**CL 20:5_18:2_18:2_18:2**

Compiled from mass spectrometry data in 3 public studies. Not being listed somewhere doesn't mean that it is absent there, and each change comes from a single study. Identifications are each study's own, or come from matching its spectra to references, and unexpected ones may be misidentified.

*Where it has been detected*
- left ventricle (Homo sapiens) — 2 studies
- liver (Mus musculus) — 1 study

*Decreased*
- liver of chow-fed mice | hepatocyte-specific Fitm2 knockout vs floxed control | 2.4-fold (n=5)